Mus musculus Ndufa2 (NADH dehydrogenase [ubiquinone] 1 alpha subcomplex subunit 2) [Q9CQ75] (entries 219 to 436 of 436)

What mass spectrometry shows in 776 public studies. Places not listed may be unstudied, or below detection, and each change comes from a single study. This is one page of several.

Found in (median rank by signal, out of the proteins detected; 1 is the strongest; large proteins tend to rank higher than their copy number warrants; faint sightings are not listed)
• spleen T cells | #1700 of 3300 (1 study)
• Hoxb8-FL cells | #1500 of 2600 (1 study)
• skin fibroblasts | #2100 of 5400 (1 study)
• blastocyst | #2000 of 4400 (3 studies, 1300 to 2200)
• bone marrow pro/pre-B cells | #2000 of 4200 (1 study)
• activated splenocytes | #2200 of 5000 (1 study)
• superior mesenteric artery | #1500 of 2400 (1 study)
• forebrain excitatory neurons | #2100 of 4700 (1 study)
• granulosa cells | #1800 of 3200 (1 study)
• spermatocytes | #2600 of 7000 (1 study)
• naive CD4+ T cells | #1700 of 3100 (1 study)
• NCU10K cells | #1900 of 3600 (1 study)
• renal proximal tubule cells | #1400 of 2000 (1 study)
• lung adenocarcinoma cells | #2300 of 5500 (1 study)
• LM3 cells | #2400 of 5800 (1 study)
• induced regulatory T cells | #2000 of 3800 (1 study)
• large intestine | #2700 of 7300 (1 study)
• lens | #1800 of 3100 (2 studies)
• forepaw | #1900 of 3500 (1 study)
• bone marrow neutrophils | #2000 of 3700 (2 studies, 1700 to 2200)
• AML cells | #2500 of 5600 (1 study)
• B cells | #2600 of 6000 (3 studies, 1500 to 2800)
• activated B cells | #3000 of 7800 (2 studies, 2100 to 3800)
• cytotoxic T cells | #2800 of 6600 (5 studies, 2400 to 3300)
• Th17 cells | #2300 of 4600 (2 studies, 1900 to 2800)
• LLC cells | #2500 of 5500 (1 study)
• bone marrow monocytes | #2200 of 4100 (1 study)
• Th2 cells | #3000 of 7200 (2 studies, 2700 to 3300)
• somites | #3100 of 7500 (1 study)
• posterior presomitic mesoderm | #3000 of 7400 (1 study)
• full-grown oocytes | #2100 of 3400 (1 study)
• ML-1 cells | #3000 of 7000 (1 study)
• MutuDC cells | #2900 of 6400 (1 study)
• cortical neurons (Mus musculus with West Nile virus) | #2500 of 4800 (1 study)
• Pfa1 cells | #2300 of 4100 (1 study)
• anterior presomitic mesoderm | #3200 of 7500 (1 study)
• liver sinusoidal endothelial cells | #3000 of 6500 (1 study)
• B16 cells | #2800 of 5600 (1 study)
• KP-1 cells | #2400 of 3600 (1 study)
• iKras PDAC cells | #2800 of 5100 (1 study)
• gastruloids | #2800 of 5000 (1 study)
• preMegE bone marrow progenitors | #2600 of 4200 (1 study)
• reprogrammed hepatocytes | #2500 of 3800 (1 study)
• NIH-3T3 cells | #3100 of 5800 (4 studies, 2600 to 3600)
• KPK cells | #2500 of 3700 (1 study)
• pancreatic cancer organoids | #3000 of 5100 (1 study)
• embryo head | #3700 of 7400 (1 study)
• CLU177 cells | #2700 of 4100 (1 study)
• bEnd.3 cells | #3100 of 5300 (2 studies, 3000 to 3200)
• retinal progenitor cells | #3000 of 4700 (1 study)
• blood myeloid cells | #3400 of 6000 (1 study)
• kidney glomerulus | #4200 of 8800 (1 study)
• primary neurons | #4400 of 9200 (1 study)
• lung fibroblasts | #3900 of 7100 (1 study)
• tenocytes | #3800 of 6200 (1 study)
• cancer-associated fibroblasts | #3600 of 5500 (1 study)
• pericytes | #3400 of 5000 (1 study)
• paw skin | #4200 of 6900 (2 studies, 3700 to 4800)
• mammary xenograft tumor (Homo sapiens with Mus musculus) | #5300 of 8100 (1 study)

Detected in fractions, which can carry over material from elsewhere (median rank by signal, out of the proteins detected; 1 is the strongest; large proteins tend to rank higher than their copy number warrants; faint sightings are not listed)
• kidney, nuclear extract | #220 of 7200 (1 study)
• striatum, synaptic membranes | #150 of 2700 (2 studies, 140 to 160)
• heart, membranes | #210 of 3800 (2 studies, 110 to 310)
• skeletal muscle, soluble fraction | #200 of 3100 (1 study)
• heart, mitochondria | #110 of 890 (16 studies, middle half 88 to 130)
• skeletal muscle, mitochondria | #97 of 680 (2 studies, 89 to 100)
• brain, mitochondrial-derived vesicles | #74 of 330 (1 study)
• brown adipose tissue, mitochondria | #140 of 1100 (6 studies, 77 to 380)
• RAW264.7 cells, phagosomes | #230 of 2800 (1 study)
• brain, mitochondria | #210 of 2400 (3 studies, 120 to 370)
• striatum, synaptic mitochondria | #140 of 1000 (1 study)
• spinal cord, insoluble fraction | #340 of 3800 (1 study)
• liver, nuclear extract | #450 of 6500 (1 study)
• kidney, mitochondria | #190 of 1100 (2 studies, 180 to 200)
• cerebral cortex, synaptic fraction | #240 of 1700 (1 study)
• hippocampus, synaptosomes | #330 of 3100 (5 studies, 120 to 690)
• cerebral cortex, synaptosomes | #540 of 8100 (1 study)
• prefrontal cortex, synaptic membranes | #360 of 3100 (1 study)
• brown adipocytes, mitochondria | #380 of 3200 (1 study)
• cerebral cortex, synaptic membranes | #230 of 1100 (1 study)
• liver, mitochondria | #320 of 2200 (5 studies, 25 to 680)
• brain microvessels, microvascular fragments | #660 of 9100 (1 study)
• skeletal muscle, myofibrillar fraction | #230 of 1100 (1 study)
• striatum, synaptosomes | #470 of 4300 (2 studies, 210 to 730)
• inferior colliculus, synaptosome-enriched P2 fraction | #500 of 4700 (1 study)
• striatum, crude synaptosomes | #210 of 830 (1 study)
• brain and spinal cord, myelin | #490 of 4400 (1 study)
• cerebral cortex, synaptoneurosomes | #570 of 5500 (2 studies, 510 to 630)
• heart, integral membranes | #290 of 1100 (1 study)
• Engelbreth-Holm-Swarm sarcoma, extracellular matrix | #360 of 1600 (1 study)
• cortical neuron soma, soma | #690 of 5800 (1 study)
• synaptosomes | #440 of 2300 (2 studies, 300 to 590)
• GT1-7 cells, mitochondria | #550 of 3400 (1 study)
• cerebellum, synaptic membranes | #520 of 3000 (1 study)
• brain, synaptosomes | #400 of 1800 (1 study)
• bone marrow, membranes | #900 of 8500 (1 study)
• stem cells, chromatin | #650 of 4300 (1 study)
• heart, decellularized extracellular matrix | #520 of 2600 (1 study)
• frontal cortex, synaptosomes | #570 of 3000 (1 study)
• neocortex, polysomes | #460 of 2000 (1 study)
• lung, nuclear extract | #900 of 7400 (1 study)
• liver, membranes | #620 of 3500 (1 study)
• GT1-7 cells, light organelle pellet | #640 of 3500 (1 study)
• primary hepatocytes, culture medium | #640 of 2900 (1 study)
• intestinal organoids, mitochondria | #680 of 2700 (1 study)
• liver, cytoplasm | #1100 of 6600 (1 study)
• brain, synaptoneurosomes | #860 of 4300 (1 study)
• hippocampus, synaptic membranes | #740 of 2900 (1 study)
• cortical neuron neurites, neurites | #960 of 4500 (1 study)
• hippocampus, P2 membrane fraction | #780 of 2900 (1 study)
• heart left ventricle, soluble fraction | #970 of 3800 (1 study)
• embryonic stem cells, nucleus | #1300 of 6700 (1 study)
• gastrocnemius muscle, soluble fraction | #1200 of 4300 (1 study)

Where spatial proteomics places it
• mitochondrion | cortical neurons, primary neurons, kidney, liver, tibialis anterior muscle, E14TG2a cells

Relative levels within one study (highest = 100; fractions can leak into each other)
• heart mitochondria 100, brown adipose tissue mitochondria 34, kidney mitochondria 22, liver mitochondria 15
• right ventricle 100, left ventricle 73, left atrium 46, right atrium 34
• heart 100, kidney 53, cerebellum 52, skeletal muscle 51, down to lung 24
• kidney 100, lung 11, thymus 9, spleen 4
• skeletal muscle 100, muscle-tendon junction 85, tendon 24
• microglia 100, BV-2 cells 80, cultured microglia 44
• kidney 100, brain 67, liver 51
• heart 100, brain 24, skeletal muscle 20, kidney 13, down to bone marrow 4
• dorsal spinal cord 100, sciatic nerve 46, dorsal root ganglion 46, paw skin 9
• fractions of 4T1 cells: motile vesicles 100, blebbisomes 52, 2800 g pellet 30, large extracellular vesicles 7, down to small extracellular vesicles 2

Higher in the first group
• aged vs postnatal day 25, in brain of mice: 4.9x (n=3)
• 4 weeks vs 1 week of age, in brain of C57BL/6J mice: 2.9x (n=9)
• 12 weeks high-fat diet vs chow diet, in wild type, in brown adipose tissue of mice: 1.5x (n=4)
• Zbed6 knockout vs wild type, in C2C12 mouse myoblast cells: 1.5x
• CYLD-deficient vs wild-type, day 3 of reprogramming, in mouse embryonic fibroblasts and early iPSC colonies during reprogramming with Yamanaka factors: 2.2x (n=3)
• CYLD-deficient vs wild-type, day 4 of reprogramming, in mouse embryonic fibroblasts and early iPSC colonies during reprogramming with Yamanaka factors: 1.9x (n=3)
• Lonp1 siRNA knockdown (48 h) vs non-targeting siRNA, in immortalized mouse embryonic fibroblasts: 2.4x (n=3)
• Clpp knockout plus Lonp1 knockdown vs control, in immortalized mouse embryonic fibroblasts: 3x (n=3)
• Lonp1 siRNA knockdown vs non-targeting siRNA, both in Clpp knockout cells, in immortalized mouse embryonic fibroblasts: 2.7x (n=3)
• Mycobacterium tuberculosis infection (MOI 5, 24 h) vs uninfected, in J774.2 mouse macrophage cells: 1.7x (n=3)
• Foxn1 overexpression vs GFP control, both in hypoxia, in cultured mouse keratinocytes co-cultured with dermal fibroblasts: 1.5x
• 4 weeks vs 1 week of age, in kidney of C57BL/6J mice: 3x (n=10)
• lanifibranor (30 mg/kg, 21 days) vs vehicle, in liver of female Lal-/- (lysosomal acid lipase-deficient) mice: 2.6x (n=4)
• liver-specific Lonp1 knockout vs wild type, in liver of mice: 1.8x (n=3)
• 24 h 2D culture of primary hepatocytes vs whole liver, in primary hepatocytes isolated from liver of adult male C57BL/6NTac mice and 2D-cultured vs liver of adult male C57BL/6NTac mice: 1.5x (n=8)
• cold (5 °C) vs thermoneutral (30 °C), 3 weeks, in subcutaneous white adipose tissue of male C57BL/6J mice: 4.5x (n=5)
• 5% protein vs 20% protein diet, both high-carbohydrate, wild type, in white adipose tissue of mice: 2.3x (n=4)

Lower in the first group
• Lactobacillus reuteri lysate vs untreated, day 8 of differentiation, in 3T3-L1 adipocytes differentiated in culture: 1.8x (n=4)
• anti-IgM (40 h) vs naive, in B cells purified from lymph nodes of adult C57BL/6 mice: 1.6x (n=3)
• germline Ucp1 knockout vs wild type, in brown adipose tissue of adult mice: 1.8x (n=8)
• 24 h starvation vs untreated, in cultured Kras-driven mouse cancer cells (PMXS vector control line): 1.4x (n=3)
• CD3/CD28 stimulation for 48 h vs not stimulated, Foxk1 knockout, in CD8+ T cells from wild-type mice: 2x (n=4)
• wild-type C. rodentium-attached cells (6 dpi) vs uninfected, in EpCAM+ colonic epithelial cells sorted from distal colon of C57BL/6 mice: 1.5x (n=3)
• CRM12 C. rodentium-attached cells (6 dpi) vs uninfected, in EpCAM+ colonic epithelial cells sorted from distal colon of C57BL/6 mice: 1.4x (n=3)
• Usp30 knockout vs wild type, IL-2 maintained, in in vitro activated cytotoxic T lymphocytes from mouse, maintained in IL-2: 2.1x (n=4)
• Usp30 knockout vs wild type, both restimulated with anti-CD3 for 4.5 h, in in vitro activated cytotoxic T lymphocytes from mouse, maintained in IL-2: 2.4x (n=4)
• Usp30 knockout vs wild type, both restimulated with anti-CD3 for 4.5 h plus cycloheximide, in in vitro activated cytotoxic T lymphocytes from mouse, maintained in IL-2: 3.3x (n=4)
• RDEB vs wild type, 10 weeks old, in forepaws of mice: 2.8x (n=3)
• 72 h vs 0 h, in mouse embryonic stem cell-derived gastruloids: 1.5x (n=3)
• medium from Atg7 knockout adipocytes vs medium from wild type adipocytes, both on high-fat diet, in medium conditioned for 24 h by gonadal white adipose tissue adipocytes from high-fat-diet-fed mice: 1.7x (n=4)
• Clpp knockout vs wild type, in heart mitochondria isolated from 17-week-old mice: 1.7x (n=3)
• Ssbp1 knockout vs control, in ultrapure mitochondria isolated from hearts of 11-week-old mice: 4.2x (n=5)
• Ssbp1 knockout vs control, in ultrapure mitochondria isolated from hearts of 17-week-old mice: 12x (n=5)
• heterozygous Chchd10 mutant knock-in vs wild type, in heart tissue of mice: 2.3x (n=4)
• Polrmt knockout vs control, in Percoll-purified mitochondria from hearts of mice: 6.1x (n=9)
• Tfam knockout vs control, in Percoll-purified mitochondria from hearts of mice: 7.8x (n=2)
• Mterf4 knockout vs control, in Percoll-purified mitochondria from hearts of mice: 15x (n=4)
• Lrpprc knockout vs control, in Percoll-purified mitochondria from hearts of mice: 1.8x (n=3); this study has 2 more such comparisons
• Slirp knockout vs wild type, in Percoll-purified heart mitochondria of 12-week-old C57BL/6N mice: 1.6x (n=5)
• Barth syndrome model vs wild type, both given solvent, in heart tissue of mice: 2.1x (n=3)
• desmin knock-out vs wild type, in left ventricular cardiac tissue of six-month-old mice: 2.2x (n=5)
• Rbm20 P635L knock-in vs wild type, in NP-40 soluble fraction of left ventricles of 14-17 week old mice: 1.3x (n=6)
• Rbm20 R636Q knock-in vs wild type, in NP-40 soluble fraction of left ventricles of 14-17 week old mice: 1.4x (n=6)
• cardiomyocyte Rhot1/2 knockout vs control, at 4 weeks of age, in left ventricular heart tissue of mice with cardiomyocyte-selective Rhot1/2 deletion or controls: 1.9x (n=6)
• day 4 neutrophils vs day 0 progenitors, control cells, in neutrophils differentiated from mouse Hoxb8 cells for 4 days vs mouse Hoxb8 cell-derived progenitors, before differentiation: 2.3x (n=3)
• LPS (24 h) vs untreated, in Kdm5b knockout cells, in immortalized adult-derived mouse microglial (IMG) cells: 1.7x (n=3)
• wild-type Citrobacter rodentium infection vs uninfected, in intestinal epithelial cells isolated from the colon of mice: 1.6x (n=2)
• unilateral ureteral obstruction vs sham operation, in kidney of adult mice: 3.9x (n=5)
• ethanol vs untreated, in wild-type cells, in mouse kidney medullary (KM) cells: 2.9x (n=3)
• DEN-induced tumor vs nontumor tissue of DEN-treated mice, in mitochondria isolated from liver of adult C3H/HeJ mice: 1.7x (n=9)
• IMT vs vehicle, both on a chow diet, in liver tissue of adult male C57BL/6N mice on a chow diet: 2.2x (n=3)
• IMT vs vehicle, both on a high-fat diet, in liver tissue of adult male C57BL/6N mice on a high-fat diet: 2.5x (n=3)
• IMT vs vehicle, both on a chow diet, in ultrapure mitochondria isolated from liver of adult male C57BL/6N mice on a chow diet: 1.9x (n=3)
• IMT vs vehicle, both on a high-fat diet, in ultrapure mitochondria isolated from liver of adult male C57BL/6N mice on a high-fat diet: 2.2x (n=3)
• hepatocyte-specific Atg7 knockout vs control, in cytoplasmic fraction of livers from 3-month-old C57BL/6 mice: 1.6x
• Neisseria OMVs (50 µg/mL, 24 h) vs PBS, in mouse macrophages in culture: 3x (n=3)
• LPS (100 ng/ml, 24 h) vs untrained, in macrophages differentiated in culture from mouse Hoxb8 progenitors with M-CSF: 1.6x (n=4)
• tirapazamine-resistant subline (kept in 5 µM tirapazamine) vs parental line, in mouse MH22a hepatoma cells: 1.4x (n=3)
• lean-mouse adipocyte EVs (ultracentrifugation) vs vehicle, in SILAC heavy-labelled mouse MIN6 insulinoma cells: 1.6x (n=4)
• IFN-γ and LPS (24 h) vs untreated, in mouse RAW264.7 macrophage cell line: 3.1x (n=3, technical repeats)
• IFN-γ activation vs resting, in phagosomes isolated from RAW264.7 mouse macrophages: 8.7x (n=3)
• Pkp2 conditional knockout vs control, in right ventricle of mice: 2.1x (n=5)
• homozygous R349P desmin knock-in vs wild type, type I fibers, in laser-microdissected type I fibers of soleus and tibialis anterior muscle from mice: 1.6x (n=3)
• homozygous R349P desmin knock-in vs wild type, type IIa fibers, in laser-microdissected type IIa fibers of soleus and tibialis anterior muscle from mice: 1.8x (n=3)

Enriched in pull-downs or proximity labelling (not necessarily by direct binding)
• Twinkle-K320E-APEX2 vs empty vector, in APEX2 proximity-labelling streptavidin pull-downs from mouse C2C12 myoblasts: quantified only in K320E-APEX2 (n=3)
• wild-type bait pull-down vs control pull-down, in affinity pull-downs from cultured mouse cells: quantified only in wild-type bait (n=3)

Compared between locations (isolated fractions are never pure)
• MoVes vs small EVs, in extracellular vesicles from mouse 4T1 breast cancer cells: 53x higher (n=3)
• MoVes vs large EVs, in extracellular vesicles from mouse 4T1 breast cancer cells: 13x higher (n=3)
• MDVs vs parental mitochondria, PINK1 wild-type, in Mus musculus brain: 5.5x higher (n=3)
• MDVs vs parental mitochondria, PINK1 knockout, in Mus musculus brain: 6.2x higher (n=3)
• dorsal spinal cord vs dorsal root ganglia, in Mus musculus: 2.2x higher (n=6)
• BFP-positive vs reporter-negative cells, in FACS-sorted cells from mouse embryonic stem cell-derived gastruloids: 1.8x lower (n=3)
• RFP-positive vs reporter-negative cells, in FACS-sorted cells from mouse embryonic stem cell-derived gastruloids: 1.7x lower (n=3)
• heart vs brown adipose tissue, in Mus musculus mitochondria: 3.3x higher (n=5)
• heart vs skeletal muscle, in Mus musculus: 1.9x higher (n=4)
• kidney vs brain, in Mus musculus: 1.5x higher (n=2)
• kidney vs liver, ZT4, in Mus musculus nuclear extract: 1.8x higher (n=3)
• kidney vs liver, ZT7, in Mus musculus nuclear extract: 4.3x higher (n=3)
• Lgr5-high cells vs Lgr5-low cells, in Mus musculus: 1.8x lower (n=12)
• liver vs heart, in Mus musculus mitochondria: 6.5x lower (n=5)
• liver vs kidney, in Mus musculus: 1.9x lower (n=4)
• liver vs brain, in Mus musculus: 1.3x lower (n=2)
• lung vs kidney, in Mus musculus: 10x lower (n=3)
• lung vs liver, in Mus musculus membranes: 2.9x lower (n=3)
• lung vs liver, ZT7, in Mus musculus nuclear extract: 1.8x higher (n=3)
• lung vs liver, ZT10, in Mus musculus nuclear extract: 3x lower (n=3)
• pDC vs cDC1, in Mus musculus: 2.6x lower (n=4)
• pDC vs cDC2, in Mus musculus: 2.9x higher (n=4)
• outer nuclear layer vs photoreceptor segments, in control mice, in Mus musculus: 24x lower (n=6)
• right atrium vs right ventricle, in heart tissue of mice: 2.9x lower (n=3)
• epithelial cell-enriched fraction vs whole jejunum tissue, in Mus musculus: 1.7x higher (n=9)
• tendon vs central muscle, in soleus muscle of mice, dissected into parts: 4.2x lower (n=4)
• tendon vs muscle-tendon junction, in soleus muscle of mice, dissected into parts: 3.7x lower (n=4)
• thymus vs spleen, in Mus musculus: 1.7x higher (n=3)

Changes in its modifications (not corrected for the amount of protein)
• S59 phosphorylation (Q9CQ75): 32 °C vs 37 °C, both in 350 mOsm/l medium, in quiescent primary lung fibroblasts from mice, grown to confluence in culture: 1.6x lower (n=2)